Human THP-1 lysate proteins captured by cap0 versus 5'-hydroxyl double-stranded RNA

In vitro transcribed double-stranded RNA was given a cap0 structure, a 7-methylguanosine cap without 2'-O-methylation, and compared with the same double-stranded RNA bearing a 5' hydroxyl. Both were bound to beads and incubated with lysate from human THP-1 monocytic cells. The cap normally recruits nuclear cap-binding proteins and the cytoplasmic translation initiation machinery.

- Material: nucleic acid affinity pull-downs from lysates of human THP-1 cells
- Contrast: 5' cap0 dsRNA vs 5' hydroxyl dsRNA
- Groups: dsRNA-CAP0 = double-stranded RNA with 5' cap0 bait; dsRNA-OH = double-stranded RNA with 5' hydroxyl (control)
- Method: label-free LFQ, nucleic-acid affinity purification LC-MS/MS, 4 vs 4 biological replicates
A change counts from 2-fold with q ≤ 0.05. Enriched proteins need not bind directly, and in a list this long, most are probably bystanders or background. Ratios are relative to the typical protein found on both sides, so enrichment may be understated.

Of 291 proteins tested, 128 were enriched.

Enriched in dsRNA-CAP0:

| gene | name | fold change | consistent replicates |
| --- | --- | --- | --- |
| EIF4G1 | Eukaryotic translation initiation factor 4 gamma 1 | 110000× | 4/4 |
| EIF4G3 | Eukaryotic translation initiation factor 4 gamma 3 | 7600× | 4/4 |
| PARN | Poly(A)-specific ribonuclease PARN | 5300× | 4/4 |
| EIF3A | Eukaryotic translation initiation factor 3 subunit A | 3200× | 4/4 |
| EIF3B | Eukaryotic translation initiation factor 3 subunit B | 2800× | 4/4 |
| PABPC4 | Polyadenylate-binding protein 4 | 1700× | 4/4 |
| KPNA2 | Importin subunit alpha-1 | 870× | 4/4 |
| EIF3D | Eukaryotic translation initiation factor 3 subunit D | 540× | 4/4 |
| EIF3C/EIF3CL | Eukaryotic translation initiation factor 3 subunit C | 320× | 4/4 |
| HNRNPD | Heterogeneous nuclear ribonucleoprotein D0 | 310× | 4/4 |
| IFIT1 | Antiviral innate immune response effector IFIT1 | 240× | 4/4 |
| PABPC1 | Polyadenylate-binding protein 1 | 230× | 4/4 |
| TDRD7 | Tudor domain-containing protein 7 | 230× | 4/4 |
| XRN2 | 5'-3' exoribonuclease 2 | 140× | 4/4 |
| CDKN2AIP | CDKN2A-interacting protein | 120× | 4/4 |
| HNRNPAB | Heterogeneous nuclear ribonucleoprotein A/B | 120× | 4/4 |
| DAZAP1 | DAZ-associated protein 1 | 110× | 4/4 |
| EIF3E | Eukaryotic translation initiation factor 3 subunit E | 92× | 4/4 |
| SYNCRIP | Heterogeneous nuclear ribonucleoprotein Q | 87× | 4/4 |
| EIF4A1 | Eukaryotic initiation factor 4A-I | 82× | 4/4 |
| RPSA | Small ribosomal subunit protein uS2 | 82× | 4/4 |
| EIF3I | Eukaryotic translation initiation factor 3 subunit I | 44× | 4/4 |
| SRRT | Serrate RNA effector molecule homolog | 25× | 4/4 |
| PATL1 | Protein PAT1 homolog 1 | 23× | 4/4 |
| PHAX | Phosphorylated adapter RNA export protein | 23× | 4/4 |
| RPS9 | Small ribosomal subunit protein uS4 | 23× | 4/4 |
| RPS3A | Small ribosomal subunit protein eS1 | 22× | 4/4 |
| PDCD4 | Programmed cell death protein 4 | 21× | 4/4 |
| RPS21 | Small ribosomal subunit protein eS21 | 17× | 4/4 |
| RPS28 | Small ribosomal subunit protein eS28 | 17× | 4/4 |
| TOE1 | Target of EGR1 protein 1 | 15× | 4/4 |
| RBMS1 | RNA-binding motif, single-stranded-interacting protein 1 | 12× | 4/4 |
| RPS27L | Ribosomal protein eS27-like | 10× | 4/4 |
| RPS17 | Small ribosomal subunit protein eS17 | 10× | 4/4 |
| HNRNPA0 | Heterogeneous nuclear ribonucleoprotein A0 | 10× | 4/4 |
| CNTRL | Centriolin | 9.4× | 2/2 |
| HNRNPA1/HNRNPA1L2 | Heterogeneous nuclear ribonucleoprotein A1 | 9.1× | 4/4 |
| DHX15 | ATP-dependent RNA helicase DHX15 | 8.7× | 4/4 |
| RPS16 | Small ribosomal subunit protein uS9 | 8.6× | 4/4 |
| RPS13 | Small ribosomal subunit protein uS15 | 7.9× | 4/4 |
| RPS2 | Small ribosomal subunit protein uS5 | 7.3× | 4/4 |
| RPS15A | Small ribosomal subunit protein uS8 | 7.2× | 4/4 |
| RPS24 | Small ribosomal subunit protein eS24 | 7× | 4/4 |
| RPS12 | Small ribosomal subunit protein eS12 | 6.2× | 4/4 |
| RPS8 | Small ribosomal subunit protein eS8 | 5.9× | 4/4 |
| RPS19 | Small ribosomal subunit protein eS19 | 5.8× | 4/4 |
| HNRNPA2B1 | Heterogeneous nuclear ribonucleoproteins A2/B1 | 5.6× | 4/4 |
| RPS18 | Small ribosomal subunit protein uS13 | 5.6× | 4/4 |
| TXN | Thioredoxin | 5.5× | 4/4 |
| RPL4 | Large ribosomal subunit protein uL4 | 5.4× | 4/4 |
| RPS3 | Small ribosomal subunit protein uS3 | 5.3× | 4/4 |
| LSM4 | U6 snRNA-associated Sm-like protein LSm4 | 4.4× | 4/4 |
| NCL | Nucleolin | 4.3× | 4/4 |
| RPS23 | Small ribosomal subunit protein uS12 | 4.2× | 4/4 |
| RPL3 | Large ribosomal subunit protein uL3 | 3.9× | 4/4 |
| ELAVL1 | ELAV-like protein 1 | 3.8× | 4/4 |
| RPLP2 | Large ribosomal subunit protein P2 | 3.7× | 4/4 |
| RPL7A | Large ribosomal subunit protein eL8 | 3.7× | 4/4 |
| LSM3 | U6 snRNA-associated Sm-like protein LSm3 | 3.4× | 4/4 |
| RPS14 | Small ribosomal subunit protein uS11 | 3.3× | 4/4 |
| NKRF | NF-kappa-B-repressing factor | 3.1× | 4/4 |
| IGF2BP2 | Insulin-like growth factor 2 mRNA-binding protein 2 | 2.9× | 4/4 |
| RPL23A | Large ribosomal subunit protein uL23 | 2.7× | 4/4 |
| HNRNPU | Heterogeneous nuclear ribonucleoprotein U | 2.7× | 4/4 |
| MSI2 | RNA-binding protein Musashi homolog 2 | 2.5× | 4/4 |
| RPL15 | Large ribosomal subunit protein eL15 | 2.5× | 4/4 |
| RPS4X | Small ribosomal subunit protein eS4, X isoform | 2.4× | 4/4 |
| RPL10A | Large ribosomal subunit protein uL1 | 2.3× | 4/4 |
| RPL5 | Large ribosomal subunit protein uL18 | 2.3× | 4/4 |
| RPS6 | Small ribosomal subunit protein eS6 | 2.3× | 4/4 |
| HNRNPC/HNRNPCL1/HNRNPCL3/… | Heterogeneous nuclear ribonucleoproteins C1/C2 | 2.3× | 4/4 |
| RPS20 | Small ribosomal subunit protein uS10 | 2.3× | 4/4 |
| YBX1 | Y-box-binding protein 1 | 2.2× | 4/4 |
| RPL18 | Large ribosomal subunit protein eL18 | 2.2× | 3/3 |
| RPL17 | Large ribosomal subunit protein uL22 | 2.2× | 4/4 |
| RPL35 | Large ribosomal subunit protein uL29 | 2.1× | 4/4 |
| RPL6 | Large ribosomal subunit protein eL6 | 2× | 4/4 |

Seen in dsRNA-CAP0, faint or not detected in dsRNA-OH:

| gene name | description | replicates detected |
| --- | --- | --- |
| NCBP1 | Nuclear cap-binding protein subunit 1 | 4/4 |
| EIF4E | Eukaryotic translation initiation factor 4E | 4/4 |
| EIF4EBP1 | Eukaryotic translation initiation factor 4E-binding protein 1 | 4/4 |
| NCBP2 | Nuclear cap-binding protein subunit 2 | 4/4 |
| EIF4EBP2 | Eukaryotic translation initiation factor 4E-binding protein 2 | 4/4 |
| EIF4ENIF1 | Eukaryotic translation initiation factor 4E transporter | 4/4 |
| CDKN2AIPNL | CDKN2AIP N-terminal-like protein | 4/4 |
| IFIT3 | Interferon-induced protein with tetratricopeptide repeats 3 | 4/4 |
| NCBP3 | Nuclear cap-binding protein subunit 3 | 4/4 |
| EIF3L | Eukaryotic translation initiation factor 3 subunit L | 4/4 |
| QKI | KH domain-containing RNA-binding protein QKI | 4/4 |
| KPNA4 | Importin subunit alpha-3 | 4/4 |
| EIF3F | Eukaryotic translation initiation factor 3 subunit F | 4/4 |
| EIF3H | Eukaryotic translation initiation factor 3 subunit H | 4/4 |
| KPNA3 | Importin subunit alpha-4 | 4/4 |
| EIF3M | Eukaryotic translation initiation factor 3 subunit M | 4/4 |
| C8orf88 | Uncharacterized protein C8orf88 | 4/4 |
| EIF3J | Eukaryotic translation initiation factor 3 subunit J | 4/4 |
| CMTR2 | Cap-specific mRNA (nucleoside-2'-O-)-methyltransferase 2 | 4/4 |
| EIF4A2 | Eukaryotic initiation factor 4A-II | 4/4 |
| RPS10/RPS10P5 | Small ribosomal subunit protein eS10 | 4/4 |
| R3HCC1 | R3H and coiled-coil domain-containing protein 1 | 4/4 |
| EIF3K | Eukaryotic translation initiation factor 3 subunit K | 4/4 |
| IFIT2 | Interferon-induced protein with tetratricopeptide repeats 2 | 4/4 |
| RPS15 | Small ribosomal subunit protein uS19 | 4/4 |
| RPS5 | Small ribosomal subunit protein uS7 | 4/4 |
| SMN1 | Survival motor neuron protein | 4/4 |
| UPF1 | Regulator of nonsense transcripts 1 | 4/4 |
| EPS8L2 | Epidermal growth factor receptor kinase substrate 8-like protein 2 | 4/4 |
| LSM2 | U6 snRNA-associated Sm-like protein LSm2 | 4/4 |
| PDAP1 | 28 kDa heat- and acid-stable phosphoprotein | 4/4 |
| KHSRP | Far upstream element-binding protein 2 | 4/4 |
| TRPT1 | tRNA 2'-phosphotransferase 1 | 4/4 |
| ANGEL1 | Protein angel homolog 1 | 4/4 |
| GEMIN4 | Gem-associated protein 4 | 4/4 |
| LSM1 | U6 snRNA-associated Sm-like protein LSm1 | 4/4 |
| RPL18A | Large ribosomal subunit protein eL20 | 4/4 |
| XRN1 | 5'-3' exoribonuclease 1 | 4/4 |
| CSDE1 | Cold shock domain-containing protein E1 | 4/4 |
| RPL31 | Large ribosomal subunit protein eL31 | 4/4 |
| CLPB | Mitochondrial disaggregase | 4/4 |
| ATXN2 | Ataxin-2 | 4/4 |
| HMGB1/HMGB1P1 | High mobility group protein B1 | 4/4 |
| MOV10 | Helicase MOV-10 | 4/4 |
| IFIT5 | Interferon-induced protein with tetratricopeptide repeats 5 | 4/4 |
| DDX21 | Nucleolar RNA helicase 2 | 4/4 |
| STRAP | Serine-threonine kinase receptor-associated protein | 4/4 |
| RPLP1 | Large ribosomal subunit protein P1 | 4/4 |
| RBM8A | RNA-binding protein 8A | 4/4 |
| PAIP1 | Polyadenylate-binding protein-interacting protein 1 | 4/4 |
| PRRC2C | Protein PRRC2C | 4/4 |

The translation initiation apparatus is heavily enriched: eIF4F components (EIF4E, EIF4G1, EIF4G3, EIF4A1), many eIF3 subunits and several small ribosomal subunit proteins, consistent with assembly of initiation complexes on the capped end. The nuclear cap-binding complex with PHAX and importin-α is also enriched, together with poly(A)-binding proteins, the cap0-recognising IFIT1 and its partner IFIT3.